**Sus scrofa PRKACB (cAMP-dependent protein kinase catalytic subunit beta)**

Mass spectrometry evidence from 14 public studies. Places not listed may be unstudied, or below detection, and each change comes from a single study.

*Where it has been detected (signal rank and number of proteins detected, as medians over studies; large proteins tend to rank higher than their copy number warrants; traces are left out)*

- caudate nucleus: rank 510 of 5100 (1 study)
- cerebral cortex: rank 610 of 4600 (1 study)
- heart: rank 480 of 2400 (1 study)
- jejunum: rank 720 of 3500 (1 study)
- lung lower lobe: rank 710 of 3200 (1 study)
- lung upper lobe: rank 700 of 2900 (1 study)
- small intestine submucosa: rank 500 of 1300 (1 study)
- ileum: rank 810 of 3300 (1 study)
- proximal colon: rank 860 of 3500 (1 study)
- lung: rank 1200 of 4200 (2 studies, 1000 to 1500)
- pancreatic ductal organoids: rank 1700 of 8300 (1 study)
- stomach fundus: rank 990 of 2400 (1 study)
- vocal fold: rank 860 of 1600 (1 study)
- heart left ventricle: rank 1100 of 2400 (2 studies, 490 to 1700)
- duodenum: rank 1400 of 3500 (1 study)
- distal colon: rank 1400 of 3200 (1 study)
- stomach pylorus: rank 1300 of 3000 (1 study)
- cecum: rank 1700 of 3500 (1 study)
- lung: rank 2200 of 4600 (1 study)
- pituitary gland: rank 3700 of 6400 (1 study)
- longissimus dorsi muscle: rank 3500 of 5100 (1 study)
- pancreas: rank 4600 of 6900 (1 study)